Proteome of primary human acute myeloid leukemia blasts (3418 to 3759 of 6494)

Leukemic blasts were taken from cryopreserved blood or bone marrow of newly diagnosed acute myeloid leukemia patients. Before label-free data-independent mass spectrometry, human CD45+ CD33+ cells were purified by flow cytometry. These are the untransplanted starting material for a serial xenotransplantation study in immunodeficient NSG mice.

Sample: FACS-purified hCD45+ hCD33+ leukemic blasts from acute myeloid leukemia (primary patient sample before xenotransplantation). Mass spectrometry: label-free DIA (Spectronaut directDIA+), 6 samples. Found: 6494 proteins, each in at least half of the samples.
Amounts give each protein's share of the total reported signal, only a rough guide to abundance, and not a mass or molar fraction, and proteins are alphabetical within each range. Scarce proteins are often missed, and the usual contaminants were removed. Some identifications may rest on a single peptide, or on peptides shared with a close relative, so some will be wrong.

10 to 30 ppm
ABHD12; ABT1; ACTR8; ADGRE2; AFG2A; AKT1S1; ALG9; ANK2; APOBEC3B; APOBEC3F; APTX; Arf5; ARHGEF7; ARPC1A; ARR3; ASCC2; ASRGL1; ATF2; ATP1A3.
ATP6V0A1; ATP7A; ATPAF1; ATPAF2; AVEN; B3GALT6; BACC1; BCL2; BORCS5; BROX; BTN3A3; CAMK1; Camkk2; CAPRIN1; CARD9; CBR4; CD14; CD46; CDC27.
CDC34; CDK11A; CDK7; CEP170; CEP44; CHMP7; CHP1; CLPTM1L; CMC2; Cnot2; COG7; COG8; COMMD3; COMMD4; COPS7B; COX15; COX6B1; CPSF4; CSF2RA.
CST3; CSTF3; CTR9; CTSW; Cwc15; DAPP1; DCTD; DCTN6; DDX20; DDX31; DDX51; DENND4A; DENND4B; DERL1; DERL2; DHX30; DICER1; DIP2B; Dipk2a.
Dnajb14; DNASE2; DNTTIP1; DOCK10; DOCK5; DPH1; DPPA4; DYNLL1; Eef1a2; EFR3A; EIF1AD; EIF2D; ELOVL1; EMC10; EML3; ENOSF1; Eny2; ERCC5; ERI3.
ERLEC1; ETV6; EVI2B; EXOC7; EXOSC1; FAHD1; FAM117B; FANCI; FBXO4; FERRY3; FKBP11; FMR1; FUT4; FXR2; GATB; GBP4; GDE1; GEMIN6; GGA1.
GGPS1; GGT5; GIMAP5; GLE1; GLIPR1; GLO1; GLUL; GOLM2; GPAT3; GPD1L; GRN; GSE1; GUF1; HACD4; HAUS3; HDAC8; HELZ; HGH1; HNRNPD.
HPS6; HSDL1; HSPBAP1; IDI1; IFT52; IGLL1; INPP1; INTS15; INTS2; IRAK1; Iscu; KDM1B; Khdc4; KPNA4; KRR1; LENG1; LRRFIP2; LRWD1; LSM1.
LTV1; MAN1A2; MAP2K6; MAPKAPK2; MBD3; MBLAC2; MED16; MED17; MED24; METTL17; MFF; MGME1; MKNK1; MLF2; MOB3A; MRM1; MRPL41; MRPS11; MRPS17.
MRPS35; MSTO1; MTHFS; MTMR12; MTNAP1; MTPAP; MUL1; N4bp2l1; NAA15; NAA20; NDUFC2; NELFA; NFE2; NFIC; NFRKB; NKAPD1; NPC1; NPLOC4; NSUN6.
NUBPL; OCRL; OGA; ORC1; ORC2; OSBPL1A; OSBPL7; OXA1L; OXSM; PAFAH1B1; PAIP1; PAK1IP1; PARP10; PCM1; Pcmtd1; PDCL3; PEF1; PEX6; PHYKPL.
Pi4k2a; PI4KB; PIH1D1; PIK3CB; PIP4K2C; PLD1; PLS1; POGK; POLB; POSTN; PSEN1; PSIP1; PSMB3; PSMB5; PSPH; PTDSS2; PTGR1; PTPN9; PUDP.
PYM1; QDPR; QRSL1; RAB11FIP1; RAB21; RAB3D; RAB7B; RANBP10; RAP1B; RB1CC1; RBM14; RBM15; Rbm22; RCOR1; RCOR3; REEP4; REPIN1; REXO4; RGS18.
RIOK1; RNF2; RPF2; RPS6KA4; RRAGA; Rsl24d1; RTF2; S100A11; SAAL1; SCAMP1; SEC24A; SELENOF; SELENON; SERF2; SETD3; SETMAR; SFPQ; SHFL; SHTN1.
SIDT2; SIK3; SIRT6; SLC12A7; SLC30A9; SLX9; SMARCAD1; SNTB1; SNX20; SP110; SPAG9; SPNS3; SRFBP1; SRPK1; SRSF6; STAM; Stard7; STEAP3; STX18.
STX3; SYNJ2BP; SYNRG; TACC3; TADA2B; TBC1D17; TDRD7; TEC; TGFBRAP1; TGM2; TLR9; TMED1; TMEM256; TMEM263; TMEM38B; TMEM87A; TPD52L2; TPX2; TRAPPC13.
TRAPPC2/TRAPPC2B; TRAPPC6B; TRAPPC9; TRIM33; TRIM65; TRIP13; TRPV2; TTC21B; TWNK; TXNL4A; Ube2q1; UBE3A; UBE3C; UBR1; Uckl1; UNC119B; USE1; USF1; USP34.
UTP6; Vamp3; VIPAS39; VPS13A; VPS35; VRK3; VSIR; WARS2; WDR55; WDR89; WDR91; XPO4; XXYLT1; YTHDF3; ZC3HAV1L; ZDHHC13; ZGPAT; ZMYM2; ZNF609.